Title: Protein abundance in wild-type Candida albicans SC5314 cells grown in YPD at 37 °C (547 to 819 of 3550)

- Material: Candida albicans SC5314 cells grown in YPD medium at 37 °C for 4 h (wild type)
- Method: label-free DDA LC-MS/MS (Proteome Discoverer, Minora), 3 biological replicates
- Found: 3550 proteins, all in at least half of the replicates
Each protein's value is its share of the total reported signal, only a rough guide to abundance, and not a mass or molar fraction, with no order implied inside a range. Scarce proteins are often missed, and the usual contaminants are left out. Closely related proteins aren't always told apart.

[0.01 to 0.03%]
Gene	Protein
ACB2	ACB domain-containing protein
ACO2	Aconitate hydratase, mitochondrial
AGM1	Phosphoacetylglucosamine mutase
AIM9	Altered inheritance of mitochondria protein 9, mitochondrial
APA2	Bifunctional AP-4-A phosphorylase/ADP sulfurylase
APR1	Proteinase A
ARC15	Actin-related protein 2/3 complex subunit 5
ARO8	Bifunctional 2-aminoadipate transaminase/aromatic-amino-acid:2-oxoglutarate transaminase
ARP3	Actin-related protein 3
ATP16	ATP synthase subunit delta, mitochondrial
ATP18	F1F0 ATP synthase subunit i
ATP20	F1F0 ATP synthase subunit g
BCP1	Protein BCP1
BCY1	cAMP-dependent protein kinase regulatory subunit
BDF1	Bromodomain-containing factor 1
BNA1	3-hydroxyanthranilate 3,4-dioxygenase
BRE5	Uncharacterized protein
BUD22	Bud22p
CAALFM_C113260WA	Peptidylprolyl isomerase
CAALFM_C201440CA	Dynein light chain
CAALFM_C304590WA	RNA-binding protein
CAALFM_C306750WA	Translocon subunit
CAALFM_C403400WA	NADH-ubiquinone oxidoreductase 9.5 kDa subunit
CAALFM_C602030CA	ATP-dependent (S)-NAD(P)H-hydrate dehydratase
CaJ7_0066	RNA polymerase-associated protein CTR9
CaJ7_0071	DNA-directed RNA polymerase subunit beta
CaJ7_0186	Transcription factor TFIIIC subunit
CaJ7_0427	Imidazole glycerol phosphate synthase hisHF
CaJ7_0434	54S ribosomal protein L2, mitochondrial
CaJ7_s006	L51_S25_CI-B8 domain-containing protein
CaO19.10483	Carboxymethylenebutenolidase
CaO19.11696	Pyridoxal 5'-phosphate synthase
CaO19.11759	JAB_MPN domain-containing protein
CaO19.12313	Uncharacterized protein
CaO19.12397	Cysteinyl-tRNA synthetase
CaO19.13794	Uncharacterized protein
CaO19.13958	Uncharacterized protein
CaO19.13985	Uncharacterized protein
CaO19.14108	Aldo-keto reductase superfamily protein
CaO19.14153	V-type proton ATPase subunit a
CaO19.1564	Endoplasmic reticulum transmembrane protein
CaO19.1569	U3 small nucleolar RNA-associated protein 22
CaO19.1682	NAD(P)-bd_dom domain-containing protein
CaO19.1691	HIG1 domain-containing protein
CaO19.1802	Oxidative DNA demethylase
CaO19.2095	Xaa-Pro aminopeptidase
CaO19.2333	DAO domain-containing protein
CaO19.2794	Pyridoxal phosphate homeostasis protein
CaO19.2864	5'-deoxynucleotidase
CaO19.2917	Found in mitochondrial proteome protein 38
CaO19.2930	Eukaryotic translation initiation factor 2A
CaO19.3175	Electron transfer flavoprotein-ubiquinone oxidoreductase
CaO19.3288	Pro-apoptotic serine protease NMA111
CaO19.338	Glyco_hydro_63 domain-containing protein
CaO19.3547	PUM-HD domain-containing protein
CaO19.384	Uncharacterized protein
CaO19.3977	Ribosome-interacting GTPase 2
CaO19.3983	PhoD-like phosphatase domain-containing protein
CaO19.4639	Thioredoxin-like fold domain-containing protein
CaO19.4715	PH domain-containing protein
CaO19.5128	Uncharacterized protein
CaO19.5131	Glucose-induced degradation complex subunit
CaO19.5239	Putative alanine--tRNA ligase
CaO19.5356	Tetratricopeptide repeat-containing protein
CaO19.543	Fumarate hydratase
CaO19.5671	MHD domain-containing protein
CaO19.577	Tyrosine specific protein phosphatases domain-containing protein
CaO19.649	Outer spore wall assembly protein SHE10
CaO19.6596	S-formylglutathione hydrolase
CaO19.6612	Probable electron transfer flavoprotein subunit beta
CaO19.6794	Fesur1p
CaO19.7011	mRNA-binding protein
CaO19.7499	Nicotinamide-nucleotide adenylyltransferase
CaO19.7531	NAD(P)-bd_dom domain-containing protein
CaO19.7949	Purine nucleoside phosphorylase
CaO19.813	Uncharacterized protein
CaO19.834	alpha-1,2-Mannosidase
CaO19.9035	Glutamine-dependent NAD(+) synthetase
CaO19.9055	Uncharacterized protein
CaO19.92	Glutaredoxin domain-containing protein
CaO19.9418	SBDS domain-containing protein
CAP001	Adenylyl cyclase-associated protein
CAP100	Probable endonuclease LCL3
CAT2	Carnitine O-acetyltransferase
CCT3	T-complex protein 1 subunit gamma
CCT5	CCT-epsilon
CDC10	Cell division control protein 10
CDC3	Septin
CDC34	SCF E2 ubiquitin-protein ligase catalytic subunit
CDC68	FACT complex subunit SPT16
CFT1	Protein CFT1
CMD1	Calmodulin
CMK2	Calmodulin-dependent protein kinase
COI1	Coi1p
COX9	Cytochrome c oxidase subunit 9, mitochondrial
CPR51	Peptidyl-prolyl cis-trans isomerase
CRM1	Exportin
CSE1	Importin-alpha export receptor
CTA3	Cta3p
DDI1	DNA damage-inducible protein 1
DEF1	RNA polymerase II degradation factor 1
DHH1	ATP-dependent RNA helicase DHH1
DIS3	Exosome catalytic subunit
DJP2	J domain-containing protein
DLD2	D-lactate dehydrogenase
DPM1	Dolichol-phosphate mannosyltransferase subunit 1
DSK2	Uncharacterized protein
DSL1	Dsl1p
DYS1	Deoxyhypusine synthase
EBP2	Uncharacterized protein
EFG1	Enhanced filamentous growth protein 1
ERB1	Ribosome biogenesis protein ERB1
ERG1	Squalene epoxidase ERG1
ERG20	Farnesyl pyrophosphate synthase
ERG6	Sterol 24-C-methyltransferase
ERO1	ER oxidoreductin
ETR1	enoyl-[acyl-carrier-protein] reductase
FAA4	Long-chain fatty acid-CoA ligase
FOX2	Bifunctional hydroxyacyl-CoA dehydrogenase/enoyl-CoA hydratase
FPR3	FK506-binding protein 3
FUN11	GTP-binding protein
GCD2	Translation initiation factor eIF2B subunit delta
GCR3	Nuclear cap-binding protein complex subunit 1
GDI1	Rab GDP dissociation inhibitor
GET3	ATPase GET3
GLG21	Glycogenin glucosyltransferase
GLO2	Glyoxalase II
GPD2	Glycerol-3-phosphate dehydrogenase [NAD(+)] 2
GSP1	GTP-binding nuclear protein
GST2	Gst2p
GSY1	Glycogen [starch] synthase
GUT2	Glycerol-3-phosphate dehydrogenase
HAM1	Inosine triphosphate pyrophosphatase
HAS1	ATP-dependent RNA helicase HAS1
HCH1	Hch1p
HHO1	Histone H1
HRT2	Sugar phosphate phosphatase
HTA2	Histone H2A.2
HTZ1	Histone H2A.Z
IDP2	Isocitrate dehydrogenase
ILV1	Threonine dehydratase
KAP95	Karyopherin beta
KGD2	Dihydrolipoyllysine-residue succinyltransferase
KRR1	KRR1 small subunit processome component
LEU1	3-isopropylmalate dehydratase
LHP1	Lhp1p
LHS1	Hsp70 family chaperone
LMO1	Lmo1p
LSM1	U6 snRNA-associated Sm-like protein LSm1
LSM2	U6 snRNA-associated Sm-like protein LSm2
LYS7	Superoxide dismutase 1 copper chaperone
MAK21	RNA-binding ribosome biosynthesis protein
MAP2	Methionine aminopeptidase 2
MDE1	Methylthioribulose-1-phosphate dehydratase
MLS1	Malate synthase
MRP4	Mitochondrial 37S ribosomal protein MRP4
MRP51	Mitochondrial 37S ribosomal protein MRP51
MRPL25	Mitochondrial 54S ribosomal protein YmL25
MRPL4	Large ribosomal subunit protein uL29m
MRS7	Mrs7p
MXR1	Peptide-methionine (S)-S-oxide reductase
NAD1	NADH-ubiquinone oxidoreductase chain 1
NAT1	Peptide alpha-N-acetyltransferase complex A subunit
NCL1	tRNA (Cytosine-5-)-methyltransferase
NEP1	18S rRNA pseudouridine methyltransferase
NIUP2	Nucleoporin
NMD3	60S ribosomal export protein NMD3
NOP2	rRNA (Cytosine-C5-)-methyltransferase
NOP7	Pescadillo homolog
NPL3	mRNA-binding protein
NUO2	NADH-ubiquinone oxidoreductase subunit NUO2
NUP170	Uncharacterized protein
ORC6	Origin recognition complex subunit 6
OSM1	Fumarate reductase
OYE32	Oye32p
PAN1	Actin cytoskeleton-regulatory complex protein PAN1
PCK1	Phosphoenolpyruvate carboxykinase (ATP)
PDX1	Dihydrolipoamide dehydrogenase-binding protein of pyruvate dehydrogenase complex
PEP1	Type I sorting receptor
PEX14	Peroxin-14
PEX19	Pex19p
PGA4	1,3-beta-glucanosyltransferase PGA4
PHO85	Cyclin-dependent serine/threonine-protein kinase
PHR1	pH-responsive protein 1
PHZ1	Antisense-enhancing sequence 1
PLB3	Lysophospholipase
PMI1	Mannose-6-phosphate isomerase
PMT1	Dolichyl-phosphate-mannose--protein mannosyltransferase 1
PNG2	Png2p
POB3	FACT complex subunit POB3
PPH21	Serine/threonine-protein phosphatase
PRD1	Metalloendopeptidase
PRP46	Pre-mRNA-splicing factor PRP46
PRS11	Ribose-phosphate diphosphokinase
PUP1	Proteasome endopeptidase complex
PUP3	Proteasome core particle subunit beta 3
PWP1	rRNA-processing protein
QCR6	Cytochrome b-c1 complex subunit 6, mitochondrial
RAD23	UV excision repair protein RAD23
RAS1	Ras-like protein 1
REG1	Protein phosphatase regulator
RET2	Coatomer subunit delta
RFA1	Replication protein A subunit
RIB3	3,4-dihydroxy-2-butanone 4-phosphate synthase
RIB5	Riboflavin synthase
RKI1	Ribose-5-phosphate isomerase
RPA190	DNA-directed RNA polymerase subunit
RPA34	DNA-directed RNA polymerase I subunit
RPC40	DNA-directed RNA polymerases I and III subunit RPAC1
RPL34B	Large ribosomal subunit protein eL34
RPL36	Large ribosomal subunit protein eL36
RPN6	Proteasome regulatory particle lid subunit
RPO21	DNA-directed RNA polymerase subunit
RPS26A	Small ribosomal subunit protein eS26
RPT3	Proteasome regulatory particle base subunit
RPT4	Proteasome regulatory particle base subunit
RSM23	Mitochondrial 37S ribosomal protein RSM23
RSR1	Ras family GTPase
RUD3	GRIP domain-containing protein
RVB2	RuvB-like helicase 2
SBA1	Hsp90 cochaperone
SDH2	Succinate dehydrogenase [ubiquinone] iron-sulfur subunit, mitochondrial
SDH4	Succinate dehydrogenase [ubiquinone] cytochrome b small subunit
SDT1	Nucleotidase
SEC14	SEC14 cytosolic factor
SEC21	Coatomer subunit gamma
SEC23	Protein transport protein SEC23
SEC26	Coatomer subunit beta
SEC63	Protein-transporting protein
SEP7	Septation protein 7
SMY2	GYF domain-containing protein
SNL1	Snl1p
SOD1	Superoxide dismutase
SOL2	Glucosamine_iso domain-containing protein
SPF1	Ion-transporting P-type ATPase
SPT6	Transcription elongation factor SPT6
SQT1	WD_REPEATS_REGION domain-containing protein
SRP1	Importin subunit alpha
STH1	RSC chromatin remodeling complex ATPase subunit
SUI1	Translation initiation factor eIF1
SUP35	Eukaryotic peptide chain release factor GTP-binding subunit
TAF14	TATA-binding protein-associated factor
TAF5	Chromatin modification protein
TAF6	
TFS1	Tfs1p
THR1	Homoserine kinase
TIF46	Translation initiation factor eIF4G
TIM50	Mitochondrial import inner membrane translocase subunit TIM50
TOM20	Mitochondrial import receptor subunit TOM20
TOR2	Serine/threonine-protein kinase TOR
TPD3	Protein phosphatase 2A structural subunit
TPS3	Trehalose 6-phosphate synthase/phosphatase complex subunit
TRR1	Thioredoxin reductase
UAP1	UDP-N-acetylglucosamine diphosphorylase
UBC1	E2 ubiquitin-conjugating enzyme
UBC4	E2 ubiquitin-conjugating protein
UBP14	Ubiquitin carboxyl-terminal hydrolase
URA3	Orotidine 5'-phosphate decarboxylase
USO6	Uso6p
UTR2	Crh-like protein UTR2
VPS1	Dynamin-like GTPase
VPS13	Vacuolar protein sorting-associated protein
VPS212	Rab family GTPase
VTC4	Vacuolar transporter chaperone complex subunit 4
WH11	Wh11p
WRS1	Tryptophanyl-tRNA synthetase
YCP4	NAD(P)H quinone oxidoreductase YCP4
YHB1	Flavohemoprotein
YIM1	Yim1p
YKT6	Palmitoyltransferase
YPT31	Rab family GTPase
YRB1	Ran GTPase-binding protein
YWP1	Yeast-form wall Protein 1